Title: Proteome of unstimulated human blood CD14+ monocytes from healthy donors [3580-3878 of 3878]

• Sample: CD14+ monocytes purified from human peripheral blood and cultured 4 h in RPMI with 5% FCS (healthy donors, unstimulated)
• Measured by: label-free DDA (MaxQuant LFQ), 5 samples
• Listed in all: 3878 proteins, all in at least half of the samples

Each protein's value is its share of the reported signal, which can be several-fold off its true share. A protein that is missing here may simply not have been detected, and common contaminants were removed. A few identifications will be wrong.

rank	gene name	name	amount (ppm)	detected in
3580	SHARPIN	Sharpin	2.5	5/5
3581	MRPL51	Large ribosomal subunit protein mL51	2.4	5/5
3582	PPWD1	Peptidylprolyl isomerase domain and WD repeat-containing protein 1	2.4	4/5
3583	MDP1	Magnesium-dependent phosphatase 1	2.4	3/5
3584	PAXBP1	PAX3- and PAX7-binding protein 1	2.4	4/5
3585	MRPL58	Large ribosomal subunit protein mL62	2.4	5/5
3586	GHDC	GH3 domain-containing protein	2.4	5/5
3587	RBM6	RNA-binding protein 6	2.4	5/5
3588	ZFP36L1	mRNA decay activator protein ZFP36L1	2.4	4/5
3589	USP16	Ubiquitin carboxyl-terminal hydrolase 16	2.4	4/5
3590	RASGRP4	RAS guanyl-releasing protein 4	2.4	5/5
3591	INIP	SOSS complex subunit C	2.4	5/5
3592	ITPRID2	Protein ITPRID2	2.4	4/5
3593	ZC3HC1	Zinc finger C3HC-type protein 1	2.4	4/5
3594	RAF1	RAF proto-oncogene serine/threonine-protein kinase	2.4	5/5
3595	YEATS4	YEATS domain-containing protein 4	2.4	5/5
3596	PUM2	Pumilio homolog 2	2.4	4/5
3597	ZMPSTE24	CAAX prenyl protease 1 homolog	2.4	5/5
3598	HSPBP1	Hsp70-binding protein 1	2.4	3/5
3599	WDR26	WD repeat-containing protein 26	2.4	4/5
3600	POLR1G	DNA-directed RNA polymerase I subunit RPA34	2.4	3/5
3601	CARM1	Histone-arginine methyltransferase CARM1	2.4	4/5
3602	DHRS1	Dehydrogenase/reductase SDR family member 1	2.4	3/5
3603	CAMP	Cathelicidin antimicrobial peptide	2.4	3/5
3604	TUT7	Terminal uridylyltransferase 7	2.4	5/5
3605	TPST2	Protein-tyrosine sulfotransferase 2	2.4	5/5
3606	MRPL17	Large ribosomal subunit protein bL17m	2.3	4/5
3607	PCNT	Pericentrin	2.3	5/5
3608	FYTTD1	UAP56-interacting factor	2.3	4/5
3609	MTX1	Metaxin-1	2.3	3/5
3610	PLD1	Phospholipase D1	2.3	4/5
3611	MRPS26	Small ribosomal subunit protein mS26	2.3	3/5
3612	SPARC	SPARC	2.3	4/5
3613	PIKFYVE	1-phosphatidylinositol 3-phosphate 5-kinase	2.3	3/5
3614	ARIH2	E3 ubiquitin-protein ligase ARIH2	2.3	5/5
3615	UBLCP1	Ubiquitin-like domain-containing CTD phosphatase 1	2.3	3/5
3616	PPP6R2	Serine/threonine-protein phosphatase 6 regulatory subunit 2	2.3	5/5
3617	C9orf72	Guanine nucleotide exchange factor C9orf72	2.3	5/5
3618	NOL12	Nucleolar protein 12	2.3	3/5
3619	DENND10/DENND10P1	DENN domain-containing protein 10	2.3	4/5
3620	GEMIN2	Gem-associated protein 2	2.3	4/5
3621	EIF1AD	Probable RNA-binding protein EIF1AD	2.3	3/5
3622	NOC3L	Nucleolar complex protein 3 homolog	2.3	5/5
3623	STAU2	Double-stranded RNA-binding protein Staufen homolog 2	2.3	5/5
3624	HTRA2	Serine protease HTRA2, mitochondrial	2.3	4/5
3625	CUL2	Cullin-2	2.2	4/5
3626	PHKA2	Phosphorylase b kinase regulatory subunit alpha, liver isoform	2.2	4/5
3627	WDR18	WD repeat-containing protein 18	2.2	4/5
3628	NAGLU	Alpha-N-acetylglucosaminidase	2.2	5/5
3629	RPAP1	RNA polymerase II-associated protein 1	2.2	4/5
3630	RIGI	Antiviral innate immune response receptor RIG-I	2.2	4/5
3631	KIN	DNA/RNA-binding protein KIN17	2.2	5/5
3632	NOSIP	Nitric oxide synthase-interacting protein	2.2	3/5
3633	RIT1	GTP-binding protein Rit1	2.2	5/5
3634	CWC22	Pre-mRNA-splicing factor CWC22 homolog	2.2	3/5
3635	FAM120B	Constitutive coactivator of peroxisome proliferator-activated receptor gamma	2.2	4/5
3636	LRCH1	Leucine-rich repeat and calponin homology domain-containing protein 1	2.1	3/5
3637	XPOT	Exportin-T	2.1	3/5
3638	MNAT1	CDK-activating kinase assembly factor MAT1	2.1	3/5
3639	CYFIP2	Cytoplasmic FMR1-interacting protein 2	2.1	5/5
3640	PLBD2	Putative phospholipase B-like 2	2.1	5/5
3641	CYCS	Cytochrome c	2.1	3/5
3642	NCAPG	Condensin complex subunit 3	2.1	3/5
3643	MYBBP1A	Myb-binding protein 1A	2.1	5/5
3644	ZNF800	Zinc finger protein 800	2.1	4/5
3645	LMBRD2	G-protein coupled receptor-associated protein LMBRD2	2.1	4/5
3646	TFDP1	Transcription factor Dp-1	2.1	4/5
3647	IRF2BPL	Probable E3 ubiquitin-protein ligase IRF2BPL	2.1	4/5
3648	TANGO2	Transport and Golgi organization protein 2 homolog	2.1	3/5
3649	POGLUT3	Protein O-glucosyltransferase 3	2.1	3/5
3650	CAMKK2	Calcium/calmodulin-dependent protein kinase kinase 2	2.1	3/5
3651	GGA2	ADP-ribosylation factor-binding protein GGA2	2.1	4/5
3652	MEAF6	Chromatin modification-related protein MEAF6	2.1	3/5
3653	THOC5	THO complex subunit 5	2.1	4/5
3654	DENND4A	C-myc promoter-binding protein	2.1	4/5
3655	TOR2A	Torsin-2A	2.1	3/5
3656	CACTIN	Splicing factor Cactin	2.1	5/5
3657	ACSF3	Malonate--CoA ligase ACSF3, mitochondrial	2	4/5
3658	FXN	Frataxin, mitochondrial	2	3/5
3659	BLTP3B	Bridge-like lipid transfer protein family member 3B	2	3/5
3660	CLASRP	CLK4-associating serine/arginine rich protein	2	3/5
3661	RELB	Transcription factor RelB	2	4/5
3662	SOWAHD	Ankyrin repeat domain-containing protein SOWAHD	2	4/5
3663	OSBPL1A	Oxysterol-binding protein-related protein 1	2	4/5
3664	SBNO1	Protein strawberry notch homolog 1	2	4/5
3665	SUGP1	SURP and G-patch domain-containing protein 1	2	4/5
3666	AKAP17A	A-kinase anchor protein 17A	2	4/5
3667	ZNRD2	Protein ZNRD2	2	4/5
3668	INO80	Chromatin-remodeling ATPase INO80	2	5/5
3669	WDR7	WD repeat-containing protein 7	2	4/5
3670	DDX47	Probable ATP-dependent RNA helicase DDX47	2	4/5
3671	NDUFAF4	NADH dehydrogenase [ubiquinone] 1 alpha subcomplex assembly factor 4	2	4/5
3672	PI4KA	Phosphatidylinositol 4-kinase alpha	2	5/5
3673	ISG15	Ubiquitin-like protein ISG15	2	3/5
3674	TIAM1	Rho guanine nucleotide exchange factor TIAM1	2	3/5
3675	PHAX	Phosphorylated adapter RNA export protein	2	5/5
3676	BLOC1S1	Biogenesis of lysosome-related organelles complex 1 subunit 1	2	3/5
3677	RABL3	Rab-like protein 3	2	4/5
3678	CHEK2	Serine/threonine-protein kinase Chk2	2	3/5
3679	ZMAT2	Zinc finger matrin-type protein 2	2	3/5
3680	CACUL1	CDK2-associated and cullin domain-containing protein 1	1.9	4/5
3681	C8orf33	UPF0488 protein C8orf33	1.9	3/5
3682	BIN1	Myc box-dependent-interacting protein 1	1.9	5/5
3683	RNASEL	2-5A-dependent ribonuclease	1.9	4/5
3684	TMF1	TATA element modulatory factor	1.9	4/5
3685	RALBP1	RalA-binding protein 1	1.9	5/5
3686	TBC1D23	TBC1 domain family member 23	1.9	4/5
3687	UBR7	Putative E3 ubiquitin-protein ligase UBR7	1.9	5/5
3688	SSH2	Protein phosphatase Slingshot homolog 2	1.9	4/5
3689	PTEN	Phosphatidylinositol 3,4,5-trisphosphate 3-phosphatase and dual-specificity protein phosphatase PTEN	1.9	4/5
3690	POLR2M/MYZAP	DNA-directed RNA polymerase II subunit GRINL1A	1.9	5/5
3691	IGHA1/IGHA2	Immunoglobulin heavy constant alpha 1	1.9	3/5
3692	CCM2	Cerebral cavernous malformations 2 protein	1.9	4/5
3693	YJU2	Splicing factor YJU2	1.9	3/5
3694	LYSMD2	LysM and putative peptidoglycan-binding domain-containing protein 2	1.9	4/5
3695	PCID2	PCI domain-containing protein 2	1.9	5/5
3696	RHBDF2	Inactive rhomboid protein 2	1.9	4/5
3697	DYRK1A	Dual specificity tyrosine-phosphorylation-regulated kinase 1A	1.9	3/5
3698	DRAP1	Dr1-associated corepressor	1.9	5/5
3699	GP5	Platelet glycoprotein V	1.9	3/5
3700	COG8	Conserved oligomeric Golgi complex subunit 8	1.9	4/5
3701	MRPS18A	Large ribosomal subunit protein mL66	1.9	3/5
3702	HDAC7	Histone deacetylase 7	1.8	3/5
3703	AHR	Aryl hydrocarbon receptor	1.8	5/5
3704	UQCC2	Ubiquinol-cytochrome c reductase complex assembly factor 2	1.8	3/5
3705	UBAC1	Ubiquitin-associated domain-containing protein 1	1.8	3/5
3706	NACC1	Nucleus accumbens-associated protein 1	1.8	3/5
3707	PRKRA	Interferon-inducible double-stranded RNA-dependent protein kinase activator A	1.8	3/5
3708	NFKBIZ	NF-kappa-B inhibitor zeta	1.8	3/5
3709	RFX5	DNA-binding protein RFX5	1.8	4/5
3710	CCDC51	Mitochondrial potassium channel	1.8	3/5
3711	ELP5	Elongator complex protein 5	1.8	4/5
3712	HDDC3	Guanosine-3',5'-bis(diphosphate) 3'-pyrophosphohydrolase MESH1	1.8	3/5
3713	SIRT1	NAD-dependent protein deacetylase sirtuin-1	1.8	3/5
3714	GFPT1	Glutamine--fructose-6-phosphate aminotransferase [isomerizing] 1	1.8	3/5
3715	IRF8	Interferon regulatory factor 8	1.8	3/5
3716	ILVBL	2-hydroxyacyl-CoA lyase 2	1.8	3/5
3717	VRK3	Serine/threonine-protein kinase VRK3	1.8	3/5
3718	FBXO30	F-box only protein 30	1.7	4/5
3719	DENND4C	DENN domain-containing protein 4C	1.7	5/5
3720	QSOX1	Sulfhydryl oxidase 1	1.7	3/5
3721	CMTR1	Cap-specific mRNA (nucleoside-2'-O-)-methyltransferase 1	1.7	4/5
3722	P3H1	Prolyl 3-hydroxylase 1	1.7	4/5
3723	TJAP1	Tight junction-associated protein 1	1.7	4/5
3724	GRK3	G protein-coupled receptor kinase 3	1.7	3/5
3725	TCP10L/CFAP298	T-complex protein 10A homolog 1	1.7	3/5
3726	HMGN3	High mobility group nucleosome-binding domain-containing protein 3	1.7	3/5
3727	CASP6	Caspase-6	1.7	4/5
3728	TYK2	Non-receptor tyrosine-protein kinase TYK2	1.7	3/5
3729	ZSWIM8	Zinc finger SWIM domain-containing protein 8	1.7	4/5
3730	TREX1	Three-prime repair exonuclease 1	1.7	4/5
3731	PJA2	E3 ubiquitin-protein ligase Praja-2	1.7	5/5
3732	TRIM56	E3 ubiquitin-protein ligase TRIM56	1.7	4/5
3733	MED22	Mediator of RNA polymerase II transcription subunit 22	1.7	4/5
3734	ARMCX3	Armadillo repeat-containing X-linked protein 3	1.7	5/5
3735	GBP5	Guanylate-binding protein 5	1.7	3/5
3736	ITPR1	Inositol 1,4,5-trisphosphate-gated calcium channel ITPR1	1.7	4/5
3737	UPP1	Uridine phosphorylase 1	1.7	3/5
3738	NPEPL1	Probable aminopeptidase NPEPL1	1.7	4/5
3739	DOP1B	Protein DOP1B	1.7	4/5
3740	PYURF	Protein preY, mitochondrial	1.7	3/5
3741	PHKG2	Phosphorylase b kinase gamma catalytic chain, liver/testis isoform	1.7	3/5
3742	ADAM17	Disintegrin and metalloproteinase domain-containing protein 17	1.7	3/5
3743	YME1L1	ATP-dependent zinc metalloprotease YME1L1	1.6	3/5
3744	RWDD1	RWD domain-containing protein 1	1.6	4/5
3745	SERPINH1	Serpin H1	1.6	3/5
3746	TRAPPC6B	Trafficking protein particle complex subunit 6B	1.6	5/5
3747	RPS6KA5	Ribosomal protein S6 kinase alpha-5	1.6	4/5
3748	ZFYVE1	Zinc finger FYVE domain-containing protein 1	1.6	4/5
3749	PPP4R3A	Serine/threonine-protein phosphatase 4 regulatory subunit 3A	1.6	4/5
3750	RASSF5	Ras association domain-containing protein 5	1.6	3/5
3751	PTPN2	Tyrosine-protein phosphatase non-receptor type 2	1.6	4/5
3752	PNPT1	Polyribonucleotide nucleotidyltransferase 1, mitochondrial	1.6	3/5
3753	THOC6	THO complex subunit 6	1.6	3/5
3754	SIRT5	NAD-dependent protein deacylase sirtuin-5, mitochondrial	1.6	4/5
3755	PEX11B	Peroxisomal membrane protein 11B	1.6	4/5
3756	TSC22D2	TSC22 domain family protein 2	1.6	5/5
3757	SKIC2	Superkiller complex protein 2	1.6	3/5
3758	MLXIP	MLX-interacting protein	1.5	3/5
3759	IRAK1	Interleukin-1 receptor-associated kinase 1	1.5	3/5
3760	ZNF276	Zinc finger protein 276	1.5	4/5
3761	GID8	Glucose-induced degradation protein 8 homolog	1.5	4/5
3762	NGLY1	Peptide-N(4)-(N-acetyl-beta-glucosaminyl)asparagine amidase	1.5	3/5
3763	TRIP11	Thyroid receptor-interacting protein 11	1.5	3/5
3764	SETD1A	Histone-lysine N-methyltransferase SETD1A	1.5	3/5
3765	DCAF11	DDB1- and CUL4-associated factor 11	1.5	4/5
3766	NUDT4/NUDT11/NUDT10	Diphosphoinositol polyphosphate phosphohydrolase 2	1.5	3/5
3767	RIN1	Ras and Rab interactor 1	1.5	5/5
3768	TEX10	Testis-expressed protein 10	1.5	3/5
3769	ITPR2	Inositol 1,4,5-trisphosphate-gated calcium channel ITPR2	1.5	4/5
3770	TUBB4A	Tubulin beta-4A chain	1.5	4/5
3771	FHL3	Four and a half LIM domains protein 3	1.5	4/5
3772	MCM3AP	Germinal-center associated nuclear protein	1.5	3/5
3773	DDA1	DET1- and DDB1-associated protein 1	1.5	4/5
3774	CDK9	Cyclin-dependent kinase 9	1.5	3/5
3775	PNO1	RNA-binding protein PNO1	1.5	3/5
3776	NFU1	NFU1 iron-sulfur cluster scaffold homolog, mitochondrial	1.5	3/5
3777	CLYBL	Citramalyl-CoA lyase, mitochondrial	1.5	3/5
3778	DHX57	Putative ATP-dependent RNA helicase DHX57	1.5	4/5
3779	LAT2	Linker for activation of T-cells family member 2	1.5	3/5
3780	CEP43	Centrosomal protein 43	1.5	4/5
3781	ZFAND5	AN1-type zinc finger protein 5	1.5	3/5
3782	ZFPL1	Zinc finger protein-like 1	1.4	5/5
3783	TSEN34	tRNA-splicing endonuclease subunit Sen34	1.4	5/5
3784	INTS12	Integrator complex subunit 12	1.4	3/5
3785	ELL	RNA polymerase II elongation factor ELL	1.4	5/5
3786	METTL13	eEF1A lysine and N-terminal methyltransferase	1.4	3/5
3787	NCOA6	Nuclear receptor coactivator 6	1.4	3/5
3788	GPALPP1	GPALPP motifs-containing protein 1	1.4	3/5
3789	GALNT7	N-acetylgalactosaminyltransferase 7	1.4	3/5
3790	REXO2	Oligoribonuclease, mitochondrial	1.4	3/5
3791	GAB2	GRB2-associated-binding protein 2	1.4	4/5
3792	MANF	Mesencephalic astrocyte-derived neurotrophic factor	1.4	3/5
3793	SLC25A1	Tricarboxylate transport protein, mitochondrial	1.4	3/5
3794	FBXO6	F-box only protein 6	1.4	3/5
3795	ABL1	Tyrosine-protein kinase ABL1	1.4	5/5
3796	ELAC2	Zinc phosphodiesterase ELAC protein 2	1.4	4/5
3797	NDUFA6	NADH dehydrogenase [ubiquinone] 1 alpha subcomplex subunit 6	1.4	3/5
3798	THEM6	Protein THEM6	1.4	3/5
3799	FOXO3	Forkhead box protein O3	1.4	4/5
3800	SFXN2	Sideroflexin-2	1.3	3/5
3801	PXK	PX domain-containing protein kinase-like protein	1.3	4/5
3802	VCF1	Protein VCF1	1.3	4/5
3803	NFKBIB	NF-kappa-B inhibitor beta	1.3	3/5
3804	HIRIP3	HIRA-interacting protein 3	1.3	3/5
3805	SNX30	Sorting nexin-30	1.3	3/5
3806	MED1	Mediator of RNA polymerase II transcription subunit 1	1.3	4/5
3807	LRSAM1	E3 ubiquitin-protein ligase LRSAM1	1.3	4/5
3808	BPI	Bactericidal permeability-increasing protein	1.3	3/5
3809	ANTXR2	Anthrax toxin receptor 2	1.3	3/5
3810	ZNG1A/ZNG1B	Zinc-regulated GTPase metalloprotein activator 1A	1.3	3/5
3811	MGAM	Maltase-glucoamylase	1.3	4/5
3812	PON2	Serum paraoxonase/arylesterase 2	1.3	4/5
3813	FCHSD1	F-BAR and double SH3 domains protein 1	1.3	3/5
3814	IRF2BP1	Interferon regulatory factor 2-binding protein 1	1.3	3/5
3815	RPP25	Ribonuclease P protein subunit p25	1.3	3/5
3816	TMEM245	Transmembrane protein 245	1.3	4/5
3817	PPCDC	Phosphopantothenoylcysteine decarboxylase	1.2	4/5
3818	REPIN1	DNA-binding protein REPIN1	1.2	4/5
3819	ZNF330	Zinc finger protein 330	1.2	3/5
3820	HIGD2A	HIG1 domain family member 2A, mitochondrial	1.2	4/5
3821	R3HCC1L	Coiled-coil domain-containing protein R3HCC1L	1.2	3/5
3822	BCL7B/BCL7A	B-cell CLL/lymphoma 7 protein family member B	1.2	3/5
3823	POLDIP2	Polymerase delta-interacting protein 2	1.2	3/5
3824	QTRT1	Queuine tRNA-ribosyltransferase catalytic subunit 1	1.2	3/5
3825	TOMM5	Mitochondrial import receptor subunit TOM5 homolog	1.2	3/5
3826	CEBPE	CCAAT/enhancer-binding protein epsilon	1.1	4/5
3827	MTSS1	Protein MTSS 1	1.1	3/5
3828	CHTF18	Chromosome transmission fidelity protein 18 homolog	1.1	4/5
3829	STK38L	Serine/threonine-protein kinase 38-like	1.1	3/5
3830	KDSR	3-ketodihydrosphingosine reductase	1.1	3/5
3831	GMEB2	Glucocorticoid modulatory element-binding protein 2	1.1	3/5
3832	FCHO1	F-BAR domain only protein 1	1.1	3/5
3833	CEP250	Centrosome-associated protein CEP250	1.1	3/5
3834	INTS1	Integrator complex subunit 1	1.1	4/5
3835	ZFX/ZFY	Zinc finger X-chromosomal protein	1.1	3/5
3836	XYLB	Xylulose kinase	1.1	3/5
3837	ASCC2	Activating signal cointegrator 1 complex subunit 2	1.1	3/5
3838	NXT2	NTF2-related export protein 2	1.1	3/5
3839	CDK6	Cyclin-dependent kinase 6	1	4/5
3840	NUDT2	Bis(5'-nucleosyl)-tetraphosphatase [asymmetrical]	1	3/5
3841	CXCR4	C-X-C chemokine receptor type 4	1	3/5
3842	TAF12	Transcription initiation factor TFIID subunit 12	1	3/5
3843	MAP3K20	Mitogen-activated protein kinase kinase kinase 20	1	3/5
3844	CDC26	Anaphase-promoting complex subunit CDC26	1	3/5
3845	USP24	Ubiquitin carboxyl-terminal hydrolase 24	1	3/5
3846	ATF2	Cyclic AMP-dependent transcription factor ATF-2	1	3/5
3847	SNX8	Sorting nexin-8	0.99	3/5
3848	TRNT1	CCA tRNA nucleotidyltransferase 1, mitochondrial	0.99	3/5
3849	ACSL5	Long-chain-fatty-acid--CoA ligase 5	0.95	3/5
3850	RTN4IP1	NAD(P)H oxidoreductase RTN4IP1, mitochondrial	0.94	4/5
3851	MOB2	MOB kinase activator 2	0.93	3/5
3852	SLC25A22	Mitochondrial glutamate carrier 1	0.92	3/5
3853	WRNIP1	ATPase WRNIP1	0.92	4/5
3854	CWF19L2	CWF19-like protein 2	0.91	4/5
3855	MRPL33	Large ribosomal subunit protein bL33m	0.9	3/5
3856	STK17B	Serine/threonine-protein kinase 17B	0.9	3/5
3857	CEP41	Centrosomal protein of 41 kDa	0.87	3/5
3858	DDX56	Probable ATP-dependent RNA helicase DDX56	0.86	3/5
3859	EHMT2	Histone-lysine N-methyltransferase EHMT2	0.82	3/5
3860	PRR12	Proline-rich protein 12	0.82	3/5
3861	CYLD	Ubiquitin carboxyl-terminal hydrolase CYLD	0.78	3/5
3862	PHF8	Histone lysine demethylase PHF8	0.78	3/5
3863	NECAP1	Adaptin ear-binding coat-associated protein 1	0.78	3/5
3864	SMG8	Nonsense-mediated mRNA decay factor SMG8	0.73	3/5
3865	CNOT10	CCR4-NOT transcription complex subunit 10	0.7	3/5
3866	EDC3	Enhancer of mRNA-decapping protein 3	0.69	3/5
3867	LSM14B	Protein LSM14 homolog B	0.69	3/5
3868	CEP128	Centrosomal protein of 128 kDa	0.66	3/5
3869	NARS2	Asparaginyl-tRNA synthetase	0.65	3/5
3870	VWA8	von Willebrand factor A domain-containing protein 8	0.63	3/5
3871	LGALS2	Galectin-2	0.61	3/5
3872	ANKRD17	Ankyrin repeat domain-containing protein 17	0.55	3/5
3873	NOL6	Nucleolar protein 6	0.55	3/5
3874	CLUH	Clustered mitochondria protein homolog	0.53	3/5
3875	BUD13	BUD13 homolog	0.52	3/5
3876	NAGPA	N-acetylglucosamine-1-phosphodiester alpha-N-acetylglucosaminidase	0.47	3/5
3877	ISCU	Iron-sulfur cluster assembly enzyme ISCU	0.42	4/5
3878	SVBP	Small vasohibin-binding protein	0.13	3/5